Hapln4 Hyaluronan and proteoglycan link protein 4 in Mus musculus [Q80WM4]

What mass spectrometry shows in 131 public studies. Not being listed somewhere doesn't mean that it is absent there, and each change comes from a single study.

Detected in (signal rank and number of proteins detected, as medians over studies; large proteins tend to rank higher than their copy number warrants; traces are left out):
- hypothalamus	rank 1300 of 6300 (5 studies, 880 to 2100)
- thalamus	rank 1300 of 5200 (2 studies, 1000 to 1500)
- brainstem	rank 1400 of 5000 (2 studies, 480 to 2300)
- cerebrospinal fluid	rank 870 of 1900 (3 studies, 690 to 990)
- cerebellum	rank 1500 of 5500 (9 studies, middle half 1400 to 2300)
- dentate gyrus	rank 1300 of 3800 (2 studies, 1100 to 1500)
- brain	rank 1600 of 5600 (34 studies, middle half 1300 to 2100)
- pancreatic islets	rank 2000 of 7200 (4 studies, 1300 to 2800)
- cerebral cortex	rank 1800 of 5600 (10 studies, middle half 1600 to 2200)
- spinal cord	rank 1300 of 3300 (5 studies, 1100 to 2000)
- cortex	rank 1400 of 3400 (2 studies, 1000 to 1800)
- hippocampus	rank 1900 of 4800 (32 studies, middle half 1500 to 2500)
- ventral tegmental area	rank 1600 of 3200 (1 study)
- motor cortex	rank 1300 of 2100 (1 study)
- Purkinje cells	rank 1700 of 2600 (1 study)
- hippocampal CA pyramidal cell layer	rank 2000 of 3800 (1 study)
- striatum	rank 2800 of 6500 (5 studies, 2300 to 3300)
- prefrontal cortex	rank 2800 of 5600 (4 studies, 2100 to 3100)
- hippocampal graft (Homo sapiens with Mus musculus)	rank 3300 of 7600 (1 study)
- MIN6 cells	rank 3500 of 8300 (1 study)
- frontal cortex	rank 3300 of 5400 (2 studies, 2900 to 3700)
- kidney	rank 5200 of 11000 (1 study)
- liver	rank 5700 of 11000 (1 study)

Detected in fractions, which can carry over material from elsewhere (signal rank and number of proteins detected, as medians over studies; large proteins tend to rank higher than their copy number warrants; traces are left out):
- hippocampus, P2 membrane fraction	rank 440 of 2900 (1 study)
- inferior colliculus, synaptosome-enriched P2 fraction	rank 770 of 4700 (1 study)
- brain, extracellular vesicles	rank 950 of 3700 (1 study)
- brain, membranes	rank 1100 of 4600 (1 study)
- hippocampus, synaptosomes	rank 1300 of 6600 (2 studies, 1200 to 1500)
- spinal cord, insoluble fraction	rank 1000 of 3800 (1 study)
- brain, synaptoneurosomes	rank 1100 of 4300 (1 study)
- cerebral cortex, synaptosomes	rank 1500 of 8100 (1 study)
- cerebral cortex, cytosol	rank 1600 of 8200 (1 study)
- hippocampus, cytosol	rank 2000 of 7800 (1 study)

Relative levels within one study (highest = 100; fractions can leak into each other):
- brain 100, kidney 18, liver 15
- cerebellum 100, hippocampus 42, cerebral cortex 33
- brain 100, kidney 42, liver 33
- brain 100, large intestine 6
- dorsal spinal cord 100, dorsal root ganglion 3
- tectum 100, cerebellum 93, striatum 48, frontal cortex 39, down to olfactory bulb 17

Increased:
- 4 weeks vs 1 week of age — brain of C57BL/6J mice — 6.3× (n=9)
- lysolecithin lesion at 7 dpi vs no injection — corpus callosum of mice — 1.7× (n=4)

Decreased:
- Nrf2 knockout vs wild type — hippocampus of mice — 1.8× (n=6)
- Tmed6 knockdown vs control — mouse MIN6 pancreatic beta-cells — 1.6× (n=4)
- lean-mouse adipocyte EVs (ultracentrifugation) vs vehicle — SILAC heavy-labelled mouse MIN6 insulinoma cells — 1.6× (n=4)
- female vs male, in young mice — tear fluid of C57BL/6 mice — 2.1× (n=9)

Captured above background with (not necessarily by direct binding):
- photosensitizer compound 2 vs control compound — cerebellum homogenates of 5-week-old mice — 6× (n=3)
- anti-IgLON5 antibody-induced IgLON5 cluster proximity labeling vs control IgG labeling — primary hippocampal neurons from wild-type neonatal mice cultured to DIV12, biotinylated by antibody-guided proximity labeling — 2.9× (n=4)

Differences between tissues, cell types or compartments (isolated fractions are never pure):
- isolated brain endothelial cells vs full brain tissue — Mus musculus — 30× lower (n=4)
- cerebellum vs frontal cortex — Mus musculus — 2.3× higher (n=8)
- dorsal spinal cord vs dorsal root ganglia — Mus musculus — 34× higher (n=6)
- kidney vs brain — Mus musculus — 5.7× lower (n=2)
- kidney vs brain — Mus musculus — 2.4× lower (n=2)
- liver vs brain — Mus musculus — 6.8× lower (n=2)
- liver vs brain — Mus musculus — 3.1× lower (n=2)